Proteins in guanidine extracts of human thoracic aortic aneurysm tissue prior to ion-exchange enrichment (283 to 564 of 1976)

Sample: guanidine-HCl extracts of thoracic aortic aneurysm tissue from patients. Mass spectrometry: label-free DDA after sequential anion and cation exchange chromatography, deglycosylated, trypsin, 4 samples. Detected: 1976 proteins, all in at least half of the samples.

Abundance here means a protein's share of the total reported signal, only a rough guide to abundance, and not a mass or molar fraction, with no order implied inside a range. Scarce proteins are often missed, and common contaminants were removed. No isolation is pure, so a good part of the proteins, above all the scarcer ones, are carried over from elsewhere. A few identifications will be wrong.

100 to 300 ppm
AKR1A1 (Aldo-keto reductase family 1 member A1): usual location: cytoplasm and cytosol; AKR1C3 (Aldo-keto reductase family 1 member C3): usual location: cytoplasm; ALDH1B1 (Aldehyde dehydrogenase X, mitochondrial): usual location: mitochondrion; ALDOC (Fructose-bisphosphate aldolase C); AP2B1 (AP-2 complex subunit beta): usual location: cell membrane and membrane; APOB (Apolipoprotein B-100): usual location: cytoplasm and secreted; ARHGAP1 (Rho GTPase-activating protein 1): usual location: cytoplasm; ARPC1B (Actin-related protein 2/3 complex subunit 1B): usual location: cytoplasm and cytoskeleton; ARPC4 (Actin-related protein 2/3 complex subunit 4): usual location: cytoplasm and cytoskeleton; ARPC5 (Actin-related protein 2/3 complex subunit 5): usual location: cytoplasm and cytoskeleton; ASPN (Asporin): usual location: secreted and extracellular space; AZGP1 (Zinc-alpha-2-glycoprotein): usual location: secreted.
C1QA (Complement C1q subcomponent subunit A): usual location: secreted and cell surface; C1R (Complement C1r subcomponent): usual location: secreted and cell surface; C1S (Complement C1s subcomponent): usual location: secreted and cell surface; C5 (Complement C5): usual location: secreted and target cell membrane; C6 (Complement component C6): usual location: secreted and target cell membrane; C9 (Complement component C9): usual location: secreted and target cell membrane; CAPNS1 (Calpain small subunit 1): usual location: cytoplasm and cell membrane; CAPZA2 (F-actin-capping protein subunit alpha-2); CAT (Catalase): usual location: peroxisome; CCN5 (CCN family member 5): usual location: secreted; CCT2 (T-complex protein 1 subunit beta): usual location: cytoplasm; CCT8 (T-complex protein 1 subunit theta): usual location: cytoplasm and cytoskeleton.
CD109 (CD109 antigen): usual location: cell membrane; CD9 (CD9 antigen): usual location: cell membrane and membrane; CDC42 (Cell division control protein 42 homolog): usual location: cell membrane and cytoplasm; CES1 (Liver carboxylesterase 1): usual location: endoplasmic reticulum and cytoplasm; CFHR1 (Complement factor H-related protein 1): usual location: secreted; CFI (Complement factor I): usual location: secreted and extracellular space; CLEC3B (Tetranectin): usual location: secreted; CLIP1 (CAP-Gly domain-containing linker protein 1): usual location: cytoplasm and cytoskeleton; COL8A1 (Collagen alpha-1(VIII) chain): usual location: secreted and extracellular space; CORO1C (Coronin-1C): usual location: cell membrane and cell projection; CPXM2 (Inactive carboxypeptidase-like protein X2): usual location: secreted; CTNNA1 (Catenin alpha-1): usual location: cytoplasm and cytoskeleton.
CTTN (Src substrate cortactin): usual location: cytoplasm and cytoskeleton; DCTN1 (Dynactin subunit 1): usual location: cytoplasm and cytoskeleton; DCTN2 (Dynactin subunit 2): usual location: cytoplasm and cytoskeleton; DDAH2 (Putative hydrolase DDAH2): usual location: cytoplasm and mitochondrion; DES (Desmin): usual location: cytoplasm and myofibril; EMILIN1 (EMILIN-1): usual location: secreted and extracellular space; ENO2 (Gamma-enolase): usual location: cytoplasm and cell membrane; FABP4 (Fatty acid-binding protein, adipocyte): usual location: cytoplasm and nucleus; FBLN2 (Fibulin-2): usual location: secreted and extracellular space; FBN1 (Fibrillin-1): usual location: secreted and extracellular space; FHL3 (Four and a half LIM domains protein 3): usual location: nucleus and cytoplasm; FLII (Protein flightless-1 homolog): usual location: nucleus and cytoplasm.
FLNB (Filamin-B): usual location: cytoplasm and cell cortex; GDI1 (Rab GDP dissociation inhibitor alpha): usual location: cytoplasm and Golgi; GPI (Glucose-6-phosphate isomerase): usual location: cytoplasm and secreted; GPX3 (Glutathione peroxidase 3): usual location: secreted; GSTM2 (Glutathione S-transferase Mu 2): usual location: cytoplasm; GSTO1 (Glutathione S-transferase omega-1): usual location: cytoplasm and cytosol; GYG1 (Glycogenin-1): usual location: cytoplasm and nucleus; H3-3A/H3C1/H3C15/… (Histone H3.3): usual location: nucleus and chromosome; HBG2 (Hemoglobin subunit gamma-2); HMCN1 (Hemicentin-1): usual location: secreted and extracellular space; HNRNPA0 (Heterogeneous nuclear ribonucleoprotein A0): usual location: nucleus; HNRNPA1/HNRNPA1L3/HNRNPA1L2 (Heterogeneous nuclear ribonucleoprotein A1): usual location: nucleus and cytoplasm.
HNRNPA3 (Heterogeneous nuclear ribonucleoprotein A3): usual location: nucleus; HNRNPC/HNRNPCL1/HNRNPCL3/… (Heterogeneous nuclear ribonucleoproteins C1/C2): usual location: nucleus; HNRNPD (Heterogeneous nuclear ribonucleoprotein D0): usual location: nucleus and cytoplasm; HNRNPH1 (Heterogeneous nuclear ribonucleoprotein H): usual location: nucleus and nucleoplasm; HNRNPM (Heterogeneous nuclear ribonucleoprotein M): usual location: nucleus and nucleolus; HRG (Histidine-rich glycoprotein): usual location: secreted; HSPA9 (Stress-70 protein, mitochondrial): usual location: mitochondrion and nucleus; HSPB6 (Heat shock protein beta-6): usual location: cytoplasm and nucleus; HSPB7 (Heat shock protein beta-7): usual location: cytoplasm and nucleus; HSPD1 (60 kDa heat shock protein, mitochondrial): usual location: mitochondrion; IGHG4 (Immunoglobulin heavy constant gamma 4): usual location: secreted and cell membrane; IGKV3-20 (Immunoglobulin kappa variable 3-20): usual location: secreted and cell membrane.
ITGA8 (Integrin alpha-8): usual location: membrane and cell membrane; ITGAV (Integrin alpha-V): usual location: cell membrane and cell junction; ITIH2 (Inter-alpha-trypsin inhibitor heavy chain H2): usual location: secreted; ITIH4 (Inter-alpha-trypsin inhibitor heavy chain H4): usual location: secreted; KANK2 (KN motif and ankyrin repeat domain-containing protein 2): usual location: cytoplasm and mitochondrion; LDB3 (LIM domain-binding protein 3): usual location: cytoplasm and perinuclear region; LGALS3 (Galectin-3): usual location: cytoplasm and nucleus; LIMS1 (LIM and senescent cell antigen-like-containing domain protein 1): usual location: cell junction and focal adhesion; LIMS2 (LIM and senescent cell antigen-like-containing domain protein 2): usual location: nucleus and cell junction; LMNB2 (Lamin-B2): usual location: nucleus; LOXL1 (Lysyl oxidase homolog 1): usual location: secreted and extracellular space; MCAM (Cell surface glycoprotein MUC18): usual location: membrane.
MDH2 (Malate dehydrogenase, mitochondrial): usual location: mitochondrion; MPRIP (Myosin phosphatase Rho-interacting protein): usual location: cytoplasm and cytoskeleton; MVP (Major vault protein): usual location: cytoplasm and nucleus; MYO1D (Unconventional myosin-Id): usual location: cytoplasm and perikaryon; NIBAN1 (Protein Niban 1): usual location: cytoplasm and membrane; ORM1 (Alpha-1-acid glycoprotein 1): usual location: secreted; OTOGL (Otogelin-like protein): usual location: secreted; PCBP1 (Poly(rC)-binding protein 1): usual location: nucleus and cytoplasm; PCYOX1 (Prenylcysteine oxidase 1): usual location: lysosome; PDCD6IP (Programmed cell death 6-interacting protein): usual location: cytoplasm and cytosol; PDIA4 (Protein disulfide-isomerase A4): usual location: endoplasmic reticulum and melanosome; PDIA6 (Protein disulfide-isomerase A6): usual location: endoplasmic reticulum and cell membrane.
PDLIM2 (PDZ and LIM domain protein 2): usual location: cytoplasm and nucleus; PDLIM4 (PDZ and LIM domain protein 4): usual location: cytoplasm and cytoskeleton; PFKP (ATP-dependent 6-phosphofructokinase, platelet type): usual location: cytoplasm; PGM1 (Phosphoglucomutase-1): usual location: cytoplasm; PLIN3 (Perilipin-3): usual location: lipid droplet and endosome membrane; PPP1R21 (Protein phosphatase 1 regulatory subunit 21): usual location: early endosome; PPP2R1A (Serine/threonine-protein phosphatase 2A 65 kDa regulatory subunit A alpha isoform): usual location: cytoplasm and nucleus; PRDX5 (Peroxiredoxin-5, mitochondrial): usual location: mitochondrion and cytoplasm; PRKG1 (cGMP-dependent protein kinase 1): usual location: cytoplasm; PTBP1 (Polypyrimidine tract-binding protein 1): usual location: nucleus; QSOX1 (Sulfhydryl oxidase 1): usual location: Golgi and secreted; RAB11B/RAB11A (Ras-related protein Rab-11B): usual location: recycling endosome membrane and cytoplasmic vesicle.
RAP1A (Ras-related protein Rap-1A): usual location: cell membrane and cytoplasm; RBP4 (Retinol-binding protein 4): usual location: secreted; RPL12 (Large ribosomal subunit protein uL11): usual location: cytoplasm; RPS12 (Small ribosomal subunit protein eS12): usual location: cytoplasm and nucleus; RPS3 (Small ribosomal subunit protein uS3): usual location: cytoplasm and nucleus; RRAS (Ras-related protein R-Ras): usual location: cell membrane; RSU1 (Ras suppressor protein 1); RTN4 (Reticulon-4): usual location: endoplasmic reticulum and cell membrane; SBDS (Ribosome maturation protein SBDS): usual location: cytoplasm and nucleus; SEPTIN11 (Septin-11): usual location: cytoplasm and cytoskeleton; SEPTIN2 (Septin-2): usual location: cytoplasm and cytoskeleton; SEPTIN7 (Septin-7): usual location: cytoplasm and chromosome.
SERPINH1 (Serpin H1): usual location: endoplasmic reticulum; SH3BGRL (Adapter SH3BGRL): usual location: cytoplasm and cytosol; SMTN (Smoothelin): usual location: cytoplasm and cytoskeleton; SORBS3 (Vinexin): usual location: cell junction and cytoplasm; STIP1 (Stress-induced-phosphoprotein 1): usual location: cytoplasm and nucleus; SVIL (Supervillin): usual location: cell membrane and cytoplasm; SYNCRIP (Heterogeneous nuclear ribonucleoprotein Q): usual location: cytoplasm and microsome; SYNPO (Synaptopodin): usual location: cytoplasm and cytoskeleton; THBS1 (Thrombospondin-1): usual location: secreted and cell surface; TIMP1 (Metalloproteinase inhibitor 1): usual location: secreted; TLN2 (Talin-2): usual location: cytoplasm and cell junction; TUBB8 (Tubulin beta-8 chain): usual location: cytoplasm and cytoskeleton.
TXNDC5 (Thioredoxin domain-containing protein 5): usual location: endoplasmic reticulum; TXNRD1 (Thioredoxin reductase 1, cytoplasmic): usual location: cytoplasm and nucleus; UBE2L3/UBE2L5 (Ubiquitin-conjugating enzyme E2 L3): usual location: nucleus and cytoplasm; UBE2N/UBE2NL (Ubiquitin-conjugating enzyme E2 N): usual location: nucleus and cytoplasm; UGP2 (UTP--glucose-1-phosphate uridylyltransferase): usual location: cytoplasm; UTRN (Utrophin): usual location: postsynaptic cell membrane and cytoplasm; VASP (Vasodilator-stimulated phosphoprotein): usual location: cytoplasm and cytoskeleton; VAT1 (Synaptic vesicle membrane protein VAT-1 homolog): usual location: cytoplasm and mitochondrion; YWHAE (14-3-3 protein epsilon): usual location: nucleus and cytoplasm; YWHAQ (14-3-3 protein theta): usual location: cytoplasm.

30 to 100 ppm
ACTR2 (Actin-related protein 2): usual location: cytoplasm and cytoskeleton; ADGRE5 (Adhesion G protein-coupled receptor E5): usual location: cell membrane and secreted; AGT (Angiotensinogen): usual location: secreted; AKR1C1 (Aldo-keto reductase family 1 member C1): usual location: cytoplasm and cytosol; ALCAM (CD166 antigen): usual location: cell membrane and cell projection; ALDH2 (Aldehyde dehydrogenase, mitochondrial): usual location: mitochondrion; ANXA3 (Annexin A3); ANXA7 (Annexin A7); ARHGDIB (Rho GDP-dissociation inhibitor 2): usual location: cytoplasm and cytosol; ARPC1A (Actin-related protein 2/3 complex subunit 1A): usual location: cytoplasm and cytoskeleton; ATL3 (Atlastin-3): usual location: endoplasmic reticulum; C8A (Complement component C8 alpha chain): usual location: secreted and target cell membrane; C8B (Complement component C8 beta chain): usual location: secreted and target cell membrane.
C8G (Complement component C8 gamma chain): usual location: secreted and target cell membrane; CALM3/CALM2/CALM1 (Calmodulin-3): usual location: cytoplasm and cytoskeleton; CAND1 (Cullin-associated NEDD8-dissociated protein 1): usual location: cytoplasm and nucleus; CANX (Calnexin): usual location: endoplasmic reticulum and mitochondrion; CAPN1 (Calpain-1 catalytic subunit): usual location: cytoplasm and cell membrane; CCN3 (CCN family member 3): usual location: secreted and cytoplasm; CCT3 (T-complex protein 1 subunit gamma): usual location: cytoplasm; CCT4 (T-complex protein 1 subunit delta): usual location: cytoplasm and melanosome; CCT5 (T-complex protein 1 subunit epsilon): usual location: cytoplasm and cytoskeleton; CD163 (Scavenger receptor cysteine-rich type 1 protein M130): usual location: secreted and cell membrane; CD59 (CD59 glycoprotein): usual location: cell membrane and secreted; CFL2 (Cofilin-2): usual location: nucleus and cytoplasm; CFP (Properdin): usual location: secreted.
CKB (Creatine kinase B-type): usual location: cytoplasm and cytosol; CMPK1 (UMP-CMP kinase): usual location: nucleus and cytoplasm; COL1A2 (Collagen alpha-2(I) chain): usual location: secreted and extracellular space; COMP (Cartilage oligomeric matrix protein): usual location: secreted and extracellular space; CPNE3 (Copine-3): usual location: nucleus and cytoplasm; CRYZ (Quinone oxidoreductase): usual location: cytoplasm; CSPG4 (Chondroitin sulfate proteoglycan 4): usual location: cell membrane and apical cell membrane; DAG1 (Dystroglycan 1): usual location: secreted and extracellular space; DBN1 (Drebrin): usual location: cytoplasm and cell projection; DDT/DDTL (D-dopachrome decarboxylase): usual location: cytoplasm; DDX39B/DDX39A (Spliceosome RNA helicase DDX39B): usual location: nucleus and cytoplasm; DEFA3/DEFA1 (Neutrophil defensin 3): usual location: secreted; DUSP3 (Dual specificity protein phosphatase 3): usual location: nucleus and cytoplasm.
DYNC1H1 (Cytoplasmic dynein 1 heavy chain 1): usual location: cytoplasm and cytoskeleton; EDIL3 (EGF-like repeat and discoidin I-like domain-containing protein 3): usual location: secreted; EEA1 (Early endosome antigen 1): usual location: cytoplasm and early endosome membrane; EEF1G (Elongation factor 1-gamma); EFEMP2 (EGF-containing fibulin-like extracellular matrix protein 2): usual location: secreted and extracellular space; EFHD1 (EF-hand domain-containing protein D1): usual location: mitochondrion; EHD4 (EH domain-containing protein 4): usual location: early endosome membrane and recycling endosome membrane; EIF4A1 (Eukaryotic initiation factor 4A-I): usual location: cytoplasm and perinuclear region; F13A1 (Coagulation factor XIII A chain): usual location: cytoplasm and secreted; FABP3 (Fatty acid-binding protein, heart): usual location: cytoplasm; FTL (Ferritin light chain): usual location: cytoplasmic vesicle and autophagosome; G6PD (Glucose-6-phosphate 1-dehydrogenase): usual location: cytoplasm and cytosol; GANAB (Neutral alpha-glucosidase AB): usual location: endoplasmic reticulum and Golgi.
GLO1 (Lactoylglutathione lyase); GLOD4 (Glyoxalase domain-containing protein 4): usual location: mitochondrion; GNAI2 (Guanine nucleotide-binding protein G(i) subunit alpha-2): usual location: cytoplasm and cytoskeleton; GRB2 (Growth factor receptor-bound protein 2): usual location: nucleus and cytoplasm; GRHPR (Glyoxylate reductase/hydroxypyruvate reductase); GSTM3 (Glutathione S-transferase Mu 3): usual location: cytoplasm; H1-3 (Histone H1.3): usual location: nucleus and chromosome; HADHA (Trifunctional enzyme subunit alpha, mitochondrial): usual location: mitochondrion; HDLBP (Vigilin): usual location: cytoplasm and nucleus; HEBP2 (Heme-binding protein 2): usual location: cytoplasm and mitochondrion; HNRNPL (Heterogeneous nuclear ribonucleoprotein L): usual location: nucleus and nucleoplasm; HSPA2 (Heat shock-related 70 kDa protein 2): usual location: cytoplasm and cytoskeleton; HYOU1 (Hypoxia up-regulated protein 1): usual location: endoplasmic reticulum.
IDH1 (Isocitrate dehydrogenase [NADP] cytoplasmic): usual location: cytoplasm and cytosol; IGHV3-7/IGHV3-48/IGHV3-11/… (Immunoglobulin heavy variable 3-7): usual location: secreted and cell membrane; IGHV3OR16-9 (Immunoglobulin heavy variable 3/OR16-9 (non-functional)); IGKV2D-29/IGKV2-29/IGKV2D-26 (Immunoglobulin kappa variable 2D-29): usual location: secreted and cell membrane; IGKV3-15/IGKV3D-15 (Immunoglobulin kappa variable 3-15): usual location: secreted and cell membrane; IGKV4-1 (Immunoglobulin kappa variable 4-1): usual location: secreted and cell membrane; IGLL5/IGLC1 (Immunoglobulin lambda-like polypeptide 5): usual location: secreted; KCTD12 (BTB/POZ domain-containing protein KCTD12): usual location: presynaptic cell membrane and postsynaptic cell membrane; KPNB1 (Importin subunit beta-1): usual location: cytoplasm and nucleus; LAMP1 (Lysosome-associated membrane glycoprotein 1): usual location: lysosome and endosome membrane; LBP (Lipopolysaccharide-binding protein): usual location: secreted and cytoplasmic granule membrane; LCP1 (Plastin-2): usual location: cytoplasm and cytoskeleton; MAMDC2 (MAM domain-containing protein 2): usual location: secreted and extracellular space.
MAOB (Amine oxidase [flavin-containing] B): usual location: mitochondrion; MAPK1 (Mitogen-activated protein kinase 1): usual location: cytoplasm and cytoskeleton; MGP (Matrix Gla protein): usual location: secreted; MMP2 (72 kDa type IV collagenase): usual location: secreted and extracellular space; MYOF (Myoferlin): usual location: cell membrane and nucleus; NCL (Nucleolin): usual location: nucleus and nucleolus; NDRG1 (Protein NDRG1): usual location: cytoplasm and cytosol; NID2 (Nidogen-2): usual location: secreted and extracellular space; NPM1 (Nucleophosmin): usual location: nucleus and nucleolus; OLA1 (Obg-like ATPase 1): usual location: cytoplasm and nucleus; OLFML1 (Olfactomedin-like protein 1): usual location: secreted; PABPC1/PABPC3 (Polyadenylate-binding protein 1): usual location: cytoplasm and stress granule; PFKL (ATP-dependent 6-phosphofructokinase, liver type): usual location: cytoplasm.
PFKM (ATP-dependent 6-phosphofructokinase, muscle type): usual location: cytoplasm; PFN2 (Profilin-2): usual location: cytoplasm and cytoskeleton; PGLYRP2 (N-acetylmuramoyl-L-alanine amidase): usual location: secreted and membrane; PLXDC2 (Plexin domain-containing protein 2): usual location: membrane; PPP1CB/PPP1CA/PPP1CC (Serine/threonine-protein phosphatase PP1-beta catalytic subunit): usual location: cytoplasm and nucleus; PPP1R12A (Protein phosphatase 1 regulatory subunit 12A): usual location: cytoplasm and cytoskeleton; PPP1R14A (Protein phosphatase 1 regulatory subunit 14A): usual location: cytoplasm; PRDX3 (Thioredoxin-dependent peroxide reductase, mitochondrial): usual location: mitochondrion and cytoplasm; PRDX4 (Peroxiredoxin-4): usual location: cytoplasm and endoplasmic reticulum; PROS1 (Vitamin K-dependent protein S): usual location: secreted; PSMA6 (Proteasome subunit alpha type-6): usual location: cytoplasm and nucleus; PSMA7/PSMA8 (Proteasome subunit alpha type-7): usual location: cytoplasm and nucleus; PURA (Transcriptional activator protein Pur-alpha): usual location: nucleus.
RAB7A (Ras-related protein Rab-7a): usual location: cytoplasmic vesicle and phagosome membrane; RAC1/RAC3/RAC2 (Ras-related C3 botulinum toxin substrate 1): usual location: cell membrane and melanosome; RACK1 (Small ribosomal subunit protein RACK1): usual location: cell membrane and cytoplasm; RAN (GTP-binding nuclear protein Ran): usual location: nucleus and cytoplasm; RPL30 (Large ribosomal subunit protein eL30): usual location: cytoplasm; RPLP0/RPLP0P6 (Large ribosomal subunit protein uL10): usual location: nucleus and cytoplasm; RPSA/RPSA2 (Small ribosomal subunit protein uS2): usual location: cell membrane and cytoplasm; S100A10 (Protein S100-A10); SBSPON (Somatomedin-B and thrombospondin type-1 domain-containing protein): usual location: secreted and extracellular space; SERPINB1 (Leukocyte elastase inhibitor): usual location: secreted and cytoplasm; SERPINB6 (Serpin B6): usual location: cytoplasm; SFPQ (Splicing factor, proline- and glutamine-rich): usual location: nucleus and cytoplasm; SLC25A4 (ADP/ATP translocase 1): usual location: mitochondrion and membrane.
SLPI (Antileukoproteinase): usual location: secreted; SNX1 (Sorting nexin-1): usual location: endosome membrane and Golgi; SNX3 (Sorting nexin-3): usual location: early endosome and cytoplasmic vesicle; SPARC (SPARC): usual location: secreted and extracellular space; SPARCL1 (SPARC-like protein 1): usual location: secreted and extracellular space; SPON1 (Spondin-1): usual location: secreted and extracellular space; STAB1 (Stabilin-1): usual location: membrane; STAT3 (Signal transducer and activator of transcription 3): usual location: cytoplasm and nucleus; SYNM (Synemin): usual location: cytoplasm and cytoskeleton; TALDO1 (Transaldolase): usual location: nucleus and cytoplasm; TCP1 (T-complex protein 1 subunit alpha): usual location: cytoplasm and cytosol; TPSAB1/TPSB2 (Tryptase alpha/beta-1): usual location: secreted; TPT1 (Translationally-controlled tumor protein): usual location: cytoplasm.
TRIP6 (Thyroid receptor-interacting protein 6): usual location: cytoplasm and cytoskeleton; TUBA1A/TUBA3D/TUBA3C/… (Tubulin alpha-1A chain): usual location: cytoplasm and cytoskeleton; TUBB2A/TUBB2B (Tubulin beta-2A chain): usual location: cytoplasm and cytoskeleton; UBE2V1 (Ubiquitin-conjugating enzyme E2 variant 1): usual location: nucleus; USP5 (Ubiquitin carboxyl-terminal hydrolase 5): usual location: cytoplasm and stress granule; VDAC2 (Non-selective voltage-gated ion channel VDAC2): usual location: mitochondrion and membrane; VPS35 (Vacuolar protein sorting-associated protein 35): usual location: cytoplasm and membrane; XRCC6 (X-ray repair cross-complementing protein 6): usual location: nucleus and chromosome; YWHAG (14-3-3 protein gamma): usual location: cytoplasm and cytosol; YWHAH (14-3-3 protein eta).